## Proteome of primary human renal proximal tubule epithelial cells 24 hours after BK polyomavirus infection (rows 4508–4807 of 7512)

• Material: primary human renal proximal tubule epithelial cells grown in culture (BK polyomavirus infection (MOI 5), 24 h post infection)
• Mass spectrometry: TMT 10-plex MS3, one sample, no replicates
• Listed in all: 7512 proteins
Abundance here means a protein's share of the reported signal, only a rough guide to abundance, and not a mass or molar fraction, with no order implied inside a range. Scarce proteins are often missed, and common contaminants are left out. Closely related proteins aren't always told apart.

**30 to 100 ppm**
• AAGAB [Q6PD74]
• ABCB10 [Q9NRK6]
• ACVR1B [P36896]
• ADGRA3 [Q8IWK6]
• ADNP2 [Q6IQ32]
• AKT3 [Q9Y243]
• ALDH5A1 [P51649]
• ALKBH8 [Q96BT7]
• ALOX5 [P09917]
• ANKIB1 [Q9P2G1]
• ANKRD52 [Q8NB46]
• APOO [Q9BUR5]
• ARB2A [Q8WUF8]
• ARF5 [P84085]
• ARHGAP31 [Q2M1Z3]
• ARHGAP32 [A7KAX9]
• ARHGEF16 [Q5VV41]
• ARK2N [Q96B23]
• ARL6IP4 [Q66PJ3]
• ASB6 [Q9NWX5]
• ATP5ME [P56385]
• BAD [Q92934]
• BAP1 [Q92560]
• BARD1 [Q99728]
• BAX [Q07812]
• BCAM [P50895]
• BEND3 [Q5T5X7]
• BRAF [P15056]
• BTBD8 [Q5XKL5]
• C2CD2 [Q9Y426]
• C9orf78 [Q9NZ63]
• CAAP1 [Q9H8G2]
• CAPN5 [E7EV01]
• CAPS [Q13938]
• CCDC91 [Q7Z6B0]
• CDC42EP1 [Q00587]
• CDC42EP4 [Q9H3Q1]
• CDCA2 [Q69YH5]
• CDK12 [Q9NYV4]
• CDK19 [Q9BWU1]
• CDK8 [P49336]
• CDK9 [P50750]
• CELF2 [O95319]
• CEP43 [O95684]
• CEP44 [Q9C0F1]
• CFAP20 [Q9Y6A4]
• CFAP97 [Q9P2B7]
• CINP [Q9BW66]
• CLCN3 [P51790]
• CLK1 [P49759]
• CLSTN1 [O94985]
• COIL [P38432]
• COMMD4 [Q9H0A8]
• COPS7A [Q9UBW8]
• COPS7B [Q9H9Q2]
• COQ8B [Q96D53]
• COX5A [P20674]
• COX7A2L [O14548]
• CRACD [Q6ZU35]
• CRBN [Q96SW2]
• CRELD1 [Q96HD1]
• CSTF2 [E7EWR4]
• CTBS [Q01459]
• CTH [P32929]
• CYB5R1 [Q9UHQ9]
• CYP3A5 [P20815]
• DAB2IP [Q5VWQ8]
• DCAF7 [P61962]
• DCAKD [Q8WVC6]
• DCK [D6RFG8]
• DDX19A [Q9NUU7]
• DGKZ [Q13574]
• DHX35 [Q9H5Z1]
• DNPEP [E7ETB3]
• DNPH1 [O43598]
• DNTTIP1 [Q9H147]
• DSE [B7Z765]
• DTD1 [Q8TEA8]
• DTWD2 [Q8NBA8]
• DUSP12 [Q9UNI6]
• ECHDC3 [Q96DC8]
• ELF1 [P32519]
• EP300 [Q09472]
• EPHX2 [P34913]
• ERRFI1 [Q9UJM3]
• ESRP2 [Q9H6T0]
• ETS1 [P14921]
• FADD [Q13158]
• FAM118B [Q9BPY3]
• FAM193A [P78312]
• FAM83G [A6ND36]
• FBLN1 [B1AHL2]
• FHIP1B [Q8N612]
• FOSL1 [P15407]
• FRMD4A [Q9P2Q2]
• FSTL1 [Q12841]
• GADD45GIP1 [Q8TAE8]
• GALNS [P34059]
• GALNT3 [Q14435]
• GALNT5 [Q7Z7M9]
• GAMT [Q14353]
• GANC [Q8TET4]
• GCOM1 [H8Y6P7]
• GDF15 [Q99988]
• GFM2 [Q969S9]
• GGA2 [Q9UJY4]
• GHITM [Q9H3K2]
• GINS3 [Q9BRX5]
• GLRX5 [Q86SX6]
• GMEB2 [Q9UKD1]
• GMPPB [Q9Y5P6]
• GNAI3 [P08754]
• GPX7 [Q96SL4]
• GRPEL2 [Q8TAA5]
• GSTM3 [P21266]
• GUF1 [Q8N442]
• HAVCR1 [Q96D42]
• HDHD2 [Q9H0R4]
• HEXD [Q8WVB3]
• HMGA2 [F5H2A4]
• HPF1 [Q9NWY4]
• HRAS [P01112]
• HSPA13 [P48723]
• IFT27 [Q9BW83]
• IFT88 [Q13099]
• IGSF3 [O75054]
• IMP4 [Q96G21]
• IRF3 [Q14653]
• ITPK1 [Q13572]
• KCNMA1 [Q12791]
• KHDC4 [Q7Z7F0]
• KIF16B [Q96L93]
• KIRREL1 [Q96J84]
• KMT2C [Q8NEZ4]
• KYAT1 [B7Z4W5]
• L3HYPDH [Q96EM0]
• LAMP2 [P13473]
• LCMT1 [Q9UIC8]
• LIMD1 [Q9UGP4]
• LPGAT1 [Q92604]
• LRCH4 [O75427]
• LRP8 [Q14114]
• LRRC57 [Q8N9N7]
• LTBP3 [Q9NS15]
• LZTFL1 [Q9NQ48]
• MADD [Q8WXG6]
• MAGI3 [Q5TCQ9]
• MAN1B1 [H0YG20]
• MAP3K21 [Q5TCX8]
• MAPK8 [P45983]
• MELK [Q14680]
• METTL13 [Q8N6R0]
• MGAT2 [Q10469]
• MGME1 [Q9BQP7]
• MMGT1 [Q8N4V1]
• MPHOSPH6 [Q99547]
• MPST [P25325]
• MRI1 [Q9BV20]
• MRPL32 [Q9BYC8]
• MRPL48 [Q96GC5]
• MRPL52 [Q86TS9]
• MRPL58 [Q14197]
• MRPS2 [Q9Y399]
• MTHFR [P42898]
• MTMR1 [F8WA39]
• MTMR14 [Q8NCE2]
• MYD88 [Q99836]
• NAT1 [F5H5R8]
• NCOA2 [Q15596]
• NCOA5 [Q9HCD5]
• NDUFB8 [O95169]
• NECTIN3 [Q9NQS3]
• NEFH [P12036]
• NHP2 [Q9NX24]
• NIP7 [Q9Y221]
• NRDE2 [Q9H7Z3]
• NRP2 [O60462]
• NSD1 [Q96L73]
• NSMAF [Q92636]
• NSMCE1 [Q8WV22]
• NTMT1 [Q9BV86]
• NUBP1 [P53384]
• NUDT2 [P50583]
• NUFIP1 [Q9UHK0]
• NUP43 [Q8NFH3]
• NXN [Q6DKJ4]
• ORC1 [Q13415]
• OSBPL2 [Q9H1P3]
• OSGEP [Q9NPF4]
• OSTM1 [Q86WC4]
• OTULIN [Q96BN8]
• PAK1IP1 [Q9NWT1]
• PDE4DIP [Q5VU43]
• PEG10 [Q86TG7]
• PELO [Q9BRX2]
• PFKFB2 [O60825]
• PHLDA1 [Q8WV24]
• PIEZO1 [Q92508]
• PIGK [Q92643]
• PIGS [Q96S52]
• PIGT [Q969N2]
• PIH1D1 [Q9NWS0]
• PIK3CA [P42336]
• PIP4K2C [Q8TBX8]
• PLCG2 [P16885]
• PLEKHM2 [Q8IWE5]
• PMVK [Q15126]
• PNMA2 [Q9UL42]
• POU2F1 [P14859]
• PPP3CC [P48454]
• PPT1 [P50897]
• PRKD1 [Q15139]
• PRMT3 [O60678]
• PRR12 [Q9ULL5]
• PTPRE [P23469]
• PTPRG [P23470]
• PTTG1IP [P53801]
• PVR [P15151]
• R3HCC1 [Q9Y3T6]
• RAB3C [Q96E17]
• RAB3IP [Q96QF0]
• RAB4B [P61018]
• RAB8B [Q92930]
• RABL3 [Q5HYI8]
• RALGAPA2 [Q2PPJ7]
• RBMX2 [Q9Y388]
• RCL1 [Q9Y2P8]
• RER1 [O15258]
• RFK [Q969G6]
• RIMOC1 [A6NDU8]
• RIPK4 [P57078]
• RNGTT [O60942]
• RPL35 [P42766]
• RREB1 [Q92766]
• RRP36 [Q96EU6]
• RRP9 [O43818]
• RSRC2 [Q7L4I2]
• SCCPDH [Q8NBX0]
• SDC4 [P31431]
• SEMA4D [Q92854]
• SH3BP5L [Q7L8J4]
• SHKBP1 [Q8TBC3]
• SIK3 [H0Y4E8]
• SLC12A4 [Q9UP95]
• SLC1A5 [Q15758]
• SLIRP [Q9GZT3]
• SNF8 [Q96H20]
• SNU13 [B1AHD1]
• SNX8 [Q9Y5X2]
• SREBF2 [Q12772]
• SS18 [Q15532]
• STON2 [Q8WXE9]
• SURF2 [Q15527]
• SYNM [O15061]
• TAF6 [J3KR72]
• TANGO6 [Q9C0B7]
• TANK [Q92844]
• TERF2 [Q15554]
• TERF2IP [Q9NYB0]
• TIMELESS [Q9UNS1]
• TMED8 [Q6PL24]
• TMEM11 [P17152]
• TMEM131 [Q92545]
• TMEM165 [Q9HC07]
• TONSL [Q96HA7]
• TOX4 [O94842]
• TRA2A [Q13595]
• TRAM1 [Q15629]
• TRO [Q12816]
• TSEN54 [Q7Z6J9]
• TTF1 [Q15361]
• TUBGCP4 [Q9UGJ1]
• TUBGCP6 [Q96RT7]
• TXNIP [Q9H3M7]
• UBA7 [P41226]
• UGCG [Q16739]
• UGT1A6 [P19224]
• UNK [Q9C0B0]
• UPP1 [Q16831]
• USP1 [O94782]
• USP36 [Q9P275]
• VAC14 [Q08AM6]
• VEZF1 [Q14119]
• VPS13B [Q7Z7G8]
• VPS13D [Q5THJ4]
• WDR47 [O94967]
• WDR89 [Q96FK6]
• WNT5A [P41221]
• YKT6 [O15498]
• ZER1 [Q7Z7L7]
• ZFAND6 [Q6FIF0]
• ZKSCAN1 [P17029]
• ZMYND11 [Q15326]
• ZNF148 [Q9UQR1]
• ZNF277 [Q9NRM2]
• ZNF280C [Q8ND82]
• ZNF592 [Q92610]
• ZNF787 [Q6DD87]
• ZNHIT2 [Q9UHR6]
• ZNRD2 [O60232]